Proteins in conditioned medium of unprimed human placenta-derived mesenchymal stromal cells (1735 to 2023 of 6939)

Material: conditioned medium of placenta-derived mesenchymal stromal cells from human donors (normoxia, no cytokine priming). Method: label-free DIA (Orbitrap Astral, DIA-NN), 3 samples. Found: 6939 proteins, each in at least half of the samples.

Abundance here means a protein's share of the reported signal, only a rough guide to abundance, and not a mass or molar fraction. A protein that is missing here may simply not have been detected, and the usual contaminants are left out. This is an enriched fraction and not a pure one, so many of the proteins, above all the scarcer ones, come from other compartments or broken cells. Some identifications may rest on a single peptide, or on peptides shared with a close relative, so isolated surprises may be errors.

ECHDC1 (Ethylmalonyl-CoA decarboxylase) [Q9NTX5]: 44 ppm; ATG4B (Cysteine protease ATG4B) [Q9Y4P1]: 44 ppm; ATP2A2 (Sarcoplasmic/endoplasmic reticulum calcium ATPase 2) [P16615]: 43 ppm; MGST1 (Microsomal glutathione S-transferase 1) [P10620]: 43 ppm; HDAC2 (Histone deacetylase 2) [Q92769]: 43 ppm; AHNAK2 (Protein AHNAK2) [Q8IVF2]: 43 ppm; CPNE1 (Copine-1) [Q99829]: 43 ppm; FXR1 (RNA-binding protein FXR1) [P51114]: 43 ppm; ACY1 (Aminoacylase-1) [Q03154]: 43 ppm; NDUFB10 (NADH dehydrogenase [ubiquinone] 1 beta subcomplex subunit 10) [O96000]: 43 ppm; NCLN (BOS complex subunit NCLN) [Q969V3]: 43 ppm; METAP2 (Methionine aminopeptidase 2) [P50579]: 43 ppm; NDST1 (Bifunctional heparan sulfate N-deacetylase/N-sulfotransferase 1) [P52848]: 43 ppm; PDIA5 (Protein disulfide-isomerase A5) [Q14554]: 43 ppm; LAMTOR4 (Ragulator complex protein LAMTOR4) [Q0VGL1]: 43 ppm; GALK1 (Galactokinase) [P51570]: 43 ppm; GNPNAT1 (Glucosamine 6-phosphate N-acetyltransferase) [Q96EK6]: 43 ppm; CAT (Catalase) [P04040]: 43 ppm; ITGB5 (Integrin beta-5) [P18084]: 42 ppm; MFAP5 (Microfibrillar-associated protein 5) [Q13361]: 42 ppm; BCAT2 (Branched-chain-amino-acid aminotransferase, mitochondrial) [O15382]: 42 ppm.
TMEM214 (Transmembrane protein 214) [Q6NUQ4]: 42 ppm; GFPT2 (Glutamine--fructose-6-phosphate aminotransferase [isomerizing] 2) [O94808]: 42 ppm; ATP5MG (ATP synthase F(0) complex subunit g, mitochondrial) [O75964]: 42 ppm; CYRIB (CYFIP-related Rac1 interactor B) [Q9NUQ9]: 42 ppm; AP3D1 (AP-3 complex subunit delta-1) [O14617]: 42 ppm; IPO4 (Importin-4) [Q8TEX9]: 42 ppm; ACAT1 (Acetyl-CoA acetyltransferase, mitochondrial) [P24752]: 42 ppm; PABPN1 (Polyadenylate-binding protein 2) [Q86U42]: 42 ppm; AKR7A2 (Aflatoxin B1 aldehyde reductase member 2) [O43488]: 42 ppm; ADPRS (ADP-ribosylhydrolase ARH3) [Q9NX46]: 42 ppm; MON2 (Protein MON2 homolog) [Q7Z3U7]: 42 ppm; DUSP3 (Dual specificity protein phosphatase 3) [P51452]: 42 ppm; SEC61B (Protein transport protein Sec61 subunit beta) [P60468]: 42 ppm; F9 (Coagulation factor IX) [P00740]: 42 ppm; NUDT9 (ADP-ribose pyrophosphatase, mitochondrial) [Q9BW91]: 41 ppm; NIT2 (Omega-amidase NIT2) [Q9NQR4]: 41 ppm; CYB5A (Cytochrome b5) [P00167]: 41 ppm; SCARB2 (Lysosome membrane protein 2) [Q14108]: 41 ppm; UBLCP1 (Ubiquitin-like domain-containing CTD phosphatase 1) [Q8WVY7]: 41 ppm; DNASE2 (Deoxyribonuclease-2-alpha) [O00115]: 41 ppm; CSK (Tyrosine-protein kinase CSK) [P41240]: 41 ppm.
JAK1 (Tyrosine-protein kinase JAK1) [P23458]: 41 ppm; SEPHS1 (Selenide, water dikinase 1) [P49903]: 41 ppm; BAX (Apoptosis regulator BAX) [Q07812]: 41 ppm; UBE3C (Ubiquitin-protein ligase E3C) [Q15386]: 41 ppm; ETFA (Electron transfer flavoprotein subunit alpha, mitochondrial) [P13804]: 41 ppm; NSFL1C (NSFL1 cofactor p47) [Q9UNZ2]: 41 ppm; SLC25A24 (Mitochondrial adenyl nucleotide antiporter SLC25A24) [Q6NUK1]: 41 ppm; PDGFRB (Platelet-derived growth factor receptor beta) [P09619]: 41 ppm; FAM114A1 (Protein NOXP20) [Q8IWE2]: 41 ppm; ATP5F1E/ATP5F1EP2 (ATP synthase F(1) complex subunit epsilon, mitochondrial) [P56381]: 41 ppm; DAZAP1 (DAZ-associated protein 1) [Q96EP5]: 41 ppm; LIMA1 (LIM domain and actin-binding protein 1) [Q9UHB6]: 41 ppm; SF3B6 (Splicing factor 3B subunit 6) [Q9Y3B4]: 40 ppm; CYGB (Cytoglobin) [Q8WWM9]: 40 ppm; LSS (Lanosterol synthase) [P48449]: 40 ppm; MMS19 (MMS19 nucleotide excision repair protein homolog) [Q96T76]: 40 ppm; HNRNPUL1 (Heterogeneous nuclear ribonucleoprotein U-like protein 1) [Q9BUJ2]: 40 ppm; YES1 (Tyrosine-protein kinase Yes) [P07947]: 40 ppm; COPS7B (COP9 signalosome complex subunit 7b) [Q9H9Q2]: 40 ppm; EPN1 (Epsin-1) [Q9Y6I3]: 40 ppm; TRMT1 (tRNA (guanine(26)-N(2))-dimethyltransferase) [Q9NXH9]: 40 ppm.
MAPRE2 (Microtubule-associated protein RP/EB family member 2) [Q15555]: 40 ppm; SLC7A1 (High affinity cationic amino acid transporter 1) [P30825]: 40 ppm; TMED8 (Protein TMED8) [Q6PL24]: 40 ppm; PURA (Transcriptional activator protein Pur-alpha) [Q00577]: 40 ppm; UBQLN4 (Ubiquilin-4) [Q9NRR5]: 40 ppm; HSD17B10 (3-hydroxyacyl-CoA dehydrogenase type-2) [Q99714]: 40 ppm; TSKU (Tsukushi) [Q8WUA8]: 40 ppm; MYCBP (c-Myc-binding protein) [Q99417]: 40 ppm; CCS (Copper chaperone for superoxide dismutase) [O14618]: 40 ppm; EXOC5 (Exocyst complex component 5) [O00471]: 40 ppm; EXOC3 (Exocyst complex component 3) [O60645]: 40 ppm; RMDN1 (Regulator of microtubule dynamics protein 1) [Q96DB5]: 40 ppm; MRE11 (Double-strand break repair protein MRE11) [P49959]: 39 ppm; TOM1 (Target of Myb1 membrane trafficking protein) [O60784]: 39 ppm; DLAT (Dihydrolipoyllysine-residue acetyltransferase component of pyruvate dehydrogenase complex, mitochondrial) [P10515]: 39 ppm; UBE2L6 (Ubiquitin/ISG15-conjugating enzyme E2 L6) [O14933]: 39 ppm; HP1BP3 (Heterochromatin protein 1-binding protein 3) [Q5SSJ5]: 39 ppm; PPP2R2A (Serine/threonine-protein phosphatase 2A 55 kDa regulatory subunit B alpha isoform) [P63151]: 39 ppm; IPO9 (Importin-9) [Q96P70]: 39 ppm; PYGL (Glycogen phosphorylase, liver form) [P06737]: 39 ppm; SDHB (Succinate dehydrogenase [ubiquinone] iron-sulfur subunit, mitochondrial) [P21912]: 39 ppm.
STEAP3 (Metalloreductase STEAP3) [Q658P3]: 39 ppm; EIF4A2 (Eukaryotic initiation factor 4A-II) [Q14240]: 39 ppm; COL15A1 (Collagen alpha-1(XV) chain) [P39059]: 39 ppm; POLR2H (DNA-directed RNA polymerases I, II, and III subunit RPABC3) [P52434]: 39 ppm; DYNC1I2 (Cytoplasmic dynein 1 intermediate chain 2) [Q13409]: 39 ppm; SSRP1 (FACT complex subunit SSRP1) [Q08945]: 39 ppm; KITLG (Kit ligand) [P21583]: 39 ppm; GASK1B (Golgi-associated kinase 1B) [Q6UWH4]: 39 ppm; ROCK2 (Rho-associated protein kinase 2) [O75116]: 39 ppm; GMPPA (Mannose-1-phosphate guanylyltransferase regulatory subunit alpha) [Q96IJ6]: 39 ppm; BAG3 (BAG family molecular chaperone regulator 3) [O95817]: 39 ppm; CAMK2D (Calcium/calmodulin-dependent protein kinase type II subunit delta) [Q13557]: 39 ppm; SMURF2 (E3 ubiquitin-protein ligase SMURF2) [Q9HAU4]: 39 ppm; MCTS1 (Malignant T-cell-amplified sequence 1) [Q9ULC4]: 39 ppm; SF3B1 (Splicing factor 3B subunit 1) [O75533]: 39 ppm; ALDH3A2 (Aldehyde dehydrogenase family 3 member A2) [P51648]: 39 ppm; FUS (RNA-binding protein FUS) [P35637]: 39 ppm; EIF2B3 (Translation initiation factor eIF2B subunit gamma) [Q9NR50]: 39 ppm; UQCRC1 (Cytochrome b-c1 complex subunit 1, mitochondrial) [P31930]: 38 ppm; EIF3J (Eukaryotic translation initiation factor 3 subunit J) [O75822]: 38 ppm; TTF2 (Transcription termination factor 2) [Q9UNY4]: 38 ppm.
NCSTN (Nicastrin) [Q92542]: 38 ppm; FZD6 (Frizzled-6) [O60353]: 38 ppm; TNKS1BP1 (182 kDa tankyrase-1-binding protein) [Q9C0C2]: 38 ppm; CCDC47 (PAT complex subunit CCDC47) [Q96A33]: 38 ppm; PGP (Glycerol-3-phosphate phosphatase) [A6NDG6]: 38 ppm; PLAUR (Urokinase plasminogen activator surface receptor) [Q03405]: 38 ppm; MAP2K7 (Dual specificity mitogen-activated protein kinase kinase 7) [O14733]: 38 ppm; RANBP2 (E3 SUMO-protein ligase RanBP2) [P49792]: 38 ppm; PARP4 (Protein mono-ADP-ribosyltransferase PARP4) [Q9UKK3]: 38 ppm; SNX6 (Sorting nexin-6) [Q9UNH7]: 38 ppm; FEN1 (Flap endonuclease 1) [P39748]: 38 ppm; GABARAPL1 (Gamma-aminobutyric acid receptor-associated protein-like 1) [Q9H0R8]: 38 ppm; PSMD10 (26S proteasome non-ATPase regulatory subunit 10) [O75832]: 38 ppm; TPR (Nucleoprotein TPR) [P12270]: 38 ppm; RBBP4 (Histone-binding protein RBBP4) [Q09028]: 38 ppm; SCG5 (Neuroendocrine protein 7B2) [P05408]: 38 ppm; NIF3L1 (NIF3-like protein 1) [Q9GZT8]: 38 ppm; GSTM4 (Glutathione S-transferase Mu 4) [Q03013]: 38 ppm; ACTR3B (Actin-related protein 3B) [Q9P1U1]: 38 ppm; TMEM132A (Transmembrane protein 132A) [Q24JP5]: 38 ppm; GMPS (GMP synthase [glutamine-hydrolyzing]) [P49915]: 38 ppm.
MCU (Calcium uniporter protein, mitochondrial) [Q8NE86]: 37 ppm; ARFIP1 (Arfaptin-1) [P53367]: 37 ppm; PLSCR3 (Phospholipid scramblase 3) [Q9NRY6]: 37 ppm; CRABP2 (Cellular retinoic acid-binding protein 2) [P29373]: 37 ppm; GALNT10 (Polypeptide N-acetylgalactosaminyltransferase 10) [Q86SR1]: 37 ppm; CSDE1 (Cold shock domain-containing protein E1) [O75534]: 37 ppm; SF3A3 (Splicing factor 3A subunit 3) [Q12874]: 37 ppm; HDGFL2 (Hepatoma-derived growth factor-related protein 2) [Q7Z4V5]: 37 ppm; PGLYRP2 (N-acetylmuramoyl-L-alanine amidase) [Q96PD5]: 37 ppm; ATP5PB (ATP synthase peripheral stalk subunit b, mitochondrial) [P24539]: 37 ppm; CSF3 (Granulocyte colony-stimulating factor) [P09919]: 37 ppm; SELENOM (Selenoprotein M) [Q8WWX9]: 37 ppm; DPP9 (Dipeptidyl peptidase 9) [Q86TI2]: 37 ppm; RAB35 (Ras-related protein Rab-35) [Q15286]: 37 ppm; EPS8 (Epidermal growth factor receptor kinase substrate 8) [Q12929]: 37 ppm; FAM120A (Constitutive coactivator of PPAR-gamma-like protein 1) [Q9NZB2]: 37 ppm; RPS15 (Small ribosomal subunit protein uS19) [P62841]: 37 ppm; OLFML2A (Olfactomedin-like protein 2A) [Q68BL7]: 37 ppm; PCYOX1 (Prenylcysteine oxidase 1) [Q9UHG3]: 37 ppm; UBE2O ((E3-independent) E2 ubiquitin-conjugating enzyme) [Q9C0C9]: 37 ppm; HPS5 (BLOC-2 complex member HPS5) [Q9UPZ3]: 36 ppm.
NUDT2 (Bis(5'-nucleosyl)-tetraphosphatase [asymmetrical]) [P50583]: 36 ppm; SIAE (Sialate O-acetylesterase) [Q9HAT2]: 36 ppm; SRXN1 (Sulfiredoxin-1) [Q9BYN0]: 36 ppm; IGF2BP2 (Insulin-like growth factor 2 mRNA-binding protein 2) [Q9Y6M1]: 36 ppm; SQOR (Sulfide:quinone oxidoreductase, mitochondrial) [Q9Y6N5]: 36 ppm; DIAPH2 (Protein diaphanous homolog 2) [O60879]: 36 ppm; ICOSLG (ICOS ligand) [O75144]: 36 ppm; TMPO (Lamina-associated polypeptide 2, isoforms beta/gamma) [P42167]: 36 ppm; CEMIP (Cell migration-inducing and hyaluronan-binding protein) [Q8WUJ3]: 36 ppm; SFXN3 (Sideroflexin-3) [Q9BWM7]: 36 ppm; CASP3 (Caspase-3) [P42574]: 36 ppm; TXN2 (Thioredoxin, mitochondrial) [Q99757]: 36 ppm; FAHD1 (Oxaloacetate tautomerase FAHD1, mitochondrial) [Q6P587]: 36 ppm; UBAP2L (Ubiquitin-associated protein 2-like) [Q14157]: 36 ppm; SEC14L2 (SEC14-like protein 2) [O76054]: 36 ppm; CPQ (Carboxypeptidase Q) [Q9Y646]: 36 ppm; SPCS2 (Signal peptidase complex subunit 2) [Q15005]: 36 ppm; RWDD1 (RWD domain-containing protein 1) [Q9H446]: 35 ppm; SUPT16H (FACT complex subunit SPT16) [Q9Y5B9]: 35 ppm; DNAJB4 (DnaJ homolog subfamily B member 4) [Q9UDY4]: 35 ppm; CFD (Complement factor D) [P00746]: 35 ppm.
VKORC1 (Vitamin K epoxide reductase complex subunit 1) [Q9BQB6]: 35 ppm; MICALL2 (MICAL-like protein 2) [Q8IY33]: 35 ppm; PPA2 (Inorganic pyrophosphatase 2, mitochondrial) [Q9H2U2]: 35 ppm; RPS27L (Ribosomal protein eS27-like) [Q71UM5]: 35 ppm; CALCOCO2 (Calcium-binding and coiled-coil domain-containing protein 2) [Q13137]: 35 ppm; SBF2 (Myotubularin-related protein 13) [Q86WG5]: 35 ppm; HNRNPUL2 (Heterogeneous nuclear ribonucleoprotein U-like protein 2) [Q1KMD3]: 35 ppm; ALDH1L2 (Mitochondrial 10-formyltetrahydrofolate dehydrogenase) [Q3SY69]: 35 ppm; SSC5D (Soluble scavenger receptor cysteine-rich domain-containing protein SSC5D) [A1L4H1]: 35 ppm; ROBO1 (Roundabout homolog 1) [Q9Y6N7]: 35 ppm; ITPA (Inosine triphosphate pyrophosphatase) [Q9BY32]: 35 ppm; CASK (Peripheral plasma membrane protein CASK) [O14936]: 35 ppm; B3GAT3 (Galactosylgalactosylxylosylprotein 3-beta-glucuronosyltransferase 3) [O94766]: 35 ppm; HERC4 (Probable E3 ubiquitin-protein ligase HERC4) [Q5GLZ8]: 35 ppm; AP1M1 (AP-1 complex subunit mu-1) [Q9BXS5]: 35 ppm; ATP6V0D1 (V-type proton ATPase subunit d 1) [P61421]: 35 ppm; FIS1 (Mitochondrial fission 1 protein) [Q9Y3D6]: 35 ppm; NUP50 (Nuclear pore complex protein Nup50) [Q9UKX7]: 35 ppm; ST6GAL1 (Beta-galactoside alpha-2,6-sialyltransferase 1) [P15907]: 35 ppm; TMED2 (Transmembrane emp24 domain-containing protein 2) [Q15363]: 35 ppm; CMBL (Carboxymethylenebutenolidase homolog) [Q96DG6]: 34 ppm.
FBXL12 (F-box/LRR-repeat protein 12) [Q9NXK8]: 34 ppm; MAP7D3 (MAP7 domain-containing protein 3) [Q8IWC1]: 34 ppm; IAH1 (Isoamyl acetate-hydrolyzing esterase 1 homolog) [Q2TAA2]: 34 ppm; OAT (Ornithine aminotransferase, mitochondrial) [P04181]: 34 ppm; TLN2 (Talin-2) [Q9Y4G6]: 34 ppm; PDHB (Pyruvate dehydrogenase E1 component subunit beta, mitochondrial) [P11177]: 34 ppm; CUL4A (Cullin-4A) [Q13619]: 34 ppm; RAPGEF1 (Rap guanine nucleotide exchange factor 1) [Q13905]: 34 ppm; NOP56 (Nucleolar protein 56) [O00567]: 34 ppm; CHRAC1 (Chromatin accessibility complex protein 1) [Q9NRG0]: 34 ppm; ITGA4 (Integrin alpha-4) [P13612]: 34 ppm; CDC42BPB (Serine/threonine-protein kinase MRCK beta) [Q9Y5S2]: 34 ppm; POP1 (Ribonucleases P/MRP protein subunit POP1) [Q99575]: 34 ppm; PLPBP (Pyridoxal phosphate homeostasis protein) [O94903]: 34 ppm; SPOCK3 (Testican-3) [Q9BQ16]: 34 ppm; ARL6IP1 (ADP-ribosylation factor-like protein 6-interacting protein 1) [Q15041]: 34 ppm; GLS (Glutaminase kidney isoform, mitochondrial) [O94925]: 34 ppm; GNPDA2 (Glucosamine-6-phosphate deaminase 2) [Q8TDQ7]: 34 ppm; BCLAF1 (Bcl-2-associated transcription factor 1) [Q9NYF8]: 34 ppm; ADAM17 (Disintegrin and metalloproteinase domain-containing protein 17) [P78536]: 34 ppm; EIF5B (Eukaryotic translation initiation factor 5B) [O60841]: 34 ppm.
CEP170 (Centrosomal protein of 170 kDa) [Q5SW79]: 34 ppm; RBM39 (RNA-binding protein 39) [Q14498]: 34 ppm; LRRC47 (Leucine-rich repeat-containing protein 47) [Q8N1G4]: 34 ppm; RHEB (GTP-binding protein Rheb) [Q15382]: 34 ppm; AIDA (Axin interactor, dorsalization-associated protein) [Q96BJ3]: 34 ppm; GOLIM4 (Golgi integral membrane protein 4) [O00461]: 34 ppm; PYCARD (Apoptosis-associated speck-like protein containing a CARD) [Q9ULZ3]: 34 ppm; OSBP (Oxysterol-binding protein 1) [P22059]: 34 ppm; WDR41 (WD repeat-containing protein 41) [Q9HAD4]: 34 ppm; NTM (Neurotrimin) [Q9P121]: 34 ppm; KCTD12 (BTB/POZ domain-containing protein KCTD12) [Q96CX2]: 33 ppm; RCC1 (Regulator of chromosome condensation) [P18754]: 33 ppm; ANXA7 (Annexin A7) [P20073]: 33 ppm; CAP2 (Adenylyl cyclase-associated protein 2) [P40123]: 33 ppm; PDCD10 (Programmed cell death protein 10) [Q9BUL8]: 33 ppm; RAB21 (Ras-related protein Rab-21) [Q9UL25]: 33 ppm; ENG (Endoglin) [P17813]: 33 ppm; SUCLG2 (Succinate--CoA ligase [GDP-forming] subunit beta, mitochondrial) [Q96I99]: 33 ppm; RRAS2 (Ras-related protein R-Ras2) [P62070]: 33 ppm; HCFC1 (Host cell factor 1) [P51610]: 33 ppm; APIP (Methylthioribulose-1-phosphate dehydratase) [Q96GX9]: 33 ppm.
UBA3 (NEDD8-activating enzyme E1 catalytic subunit) [Q8TBC4]: 33 ppm; CNTN1 (Contactin-1) [Q12860]: 33 ppm; SRSF10 (Serine/arginine-rich splicing factor 10) [O75494]: 33 ppm; TSPO (Translocator protein) [P30536]: 33 ppm; MYO9B (Unconventional myosin-IXb) [Q13459]: 33 ppm; RAD23A (UV excision repair protein RAD23 homolog A) [P54725]: 33 ppm; CARM1 (Histone-arginine methyltransferase CARM1) [Q86X55]: 33 ppm; GNA13 (Guanine nucleotide-binding protein subunit alpha-13) [Q14344]: 33 ppm; MCM5 (DNA replication licensing factor MCM5) [P33992]: 33 ppm; CLDN11 (Claudin-11) [O75508]: 33 ppm; PRPS1 (Ribose-phosphate pyrophosphokinase 1) [P60891]: 33 ppm; MCM6 (DNA replication licensing factor MCM6) [Q14566]: 33 ppm; SLC25A1 (Tricarboxylate transport protein, mitochondrial) [P53007]: 33 ppm; PIK3C3 (Phosphatidylinositol 3-kinase catalytic subunit type 3) [Q8NEB9]: 33 ppm; SERPINA3 (Alpha-1-antichymotrypsin) [P01011]: 32 ppm; ERGIC1 (Endoplasmic reticulum-Golgi intermediate compartment protein 1) [Q969X5]: 32 ppm; TRIM25 (E3 ubiquitin/ISG15 ligase TRIM25) [Q14258]: 32 ppm; IFI16 (Gamma-interferon-inducible protein 16) [Q16666]: 32 ppm; IL11 (Interleukin-11) [P20809]: 32 ppm; SEC11A (Signal peptidase complex catalytic subunit SEC11A) [P67812]: 32 ppm; PPP1R12A (Protein phosphatase 1 regulatory subunit 12A) [O14974]: 32 ppm.
ADISSP (Adipose-secreted signaling protein) [Q9GZN8]: 32 ppm; NLN (Neurolysin, mitochondrial) [Q9BYT8]: 32 ppm; GNAI3 (Guanine nucleotide-binding protein G(i) subunit alpha-3) [P08754]: 32 ppm; ADAM23 (Disintegrin and metalloproteinase domain-containing protein 23) [O75077]: 32 ppm; NNT (NAD(P) transhydrogenase, mitochondrial) [Q13423]: 32 ppm; RPL37A (Large ribosomal subunit protein eL43) [P61513]: 32 ppm; TNFRSF6B (Tumor necrosis factor receptor superfamily member 6B) [O95407]: 32 ppm; ARMT1 (Damage-control phosphatase ARMT1) [Q9H993]: 32 ppm; NOP58 (Nucleolar protein 58) [Q9Y2X3]: 32 ppm; CPSF6 (Cleavage and polyadenylation specificity factor subunit 6) [Q16630]: 32 ppm; PRPF8 (Pre-mRNA-processing-splicing factor 8) [Q6P2Q9]: 32 ppm; MTHFD1L (Monofunctional C1-tetrahydrofolate synthase, mitochondrial) [Q6UB35]: 32 ppm; NANS (N-acetylneuraminate-9-phosphate synthase) [Q9NR45]: 32 ppm; LSM1 (U6 snRNA-associated Sm-like protein LSm1) [O15116]: 32 ppm; PTPRF (Receptor-type tyrosine-protein phosphatase F) [P10586]: 32 ppm; SRP68 (Signal recognition particle subunit SRP68) [Q9UHB9]: 32 ppm; RASA3 (Ras GTPase-activating protein 3) [Q14644]: 32 ppm; PITRM1 (Presequence protease, mitochondrial) [Q5JRX3]: 32 ppm; PDGFRA (Platelet-derived growth factor receptor alpha) [P16234]: 32 ppm; RCN2 (Reticulocalbin-2) [Q14257]: 32 ppm; CREG1 (Protein CREG1) [O75629]: 32 ppm.
TNXB (Tenascin-X) [P22105]: 32 ppm; FAU (Ubiquitin-like FUBI-ribosomal protein eS30 fusion protein) [P62861]: 32 ppm; TIMM8A (Mitochondrial import inner membrane translocase subunit Tim8 A) [O60220]: 32 ppm; RP2 (Protein XRP2) [O75695]: 32 ppm; LSM4 (U6 snRNA-associated Sm-like protein LSm4) [Q9Y4Z0]: 32 ppm; SMC4 (Structural maintenance of chromosomes protein 4) [Q9NTJ3]: 32 ppm; PPIL1 (Peptidyl-prolyl cis-trans isomerase-like 1) [Q9Y3C6]: 31 ppm; PDGFC (Platelet-derived growth factor C) [Q9NRA1]: 31 ppm; DNPEP (Aspartyl aminopeptidase) [Q9ULA0]: 31 ppm; NDUFA13 (NADH dehydrogenase [ubiquinone] 1 alpha subcomplex subunit 13) [Q9P0J0]: 31 ppm; TNFRSF12A (Tumor necrosis factor receptor superfamily member 12A) [Q9NP84]: 31 ppm; CD200 (OX-2 membrane glycoprotein) [P41217]: 31 ppm; XPOT (Exportin-T) [O43592]: 31 ppm; TMEM258 (Dolichyl-diphosphooligosaccharide--protein glycosyltransferase subunit TMEM258) [P61165]: 31 ppm; CNN1 (Calponin-1) [P51911]: 31 ppm; STOML2 (Stomatin-like protein 2, mitochondrial) [Q9UJZ1]: 31 ppm.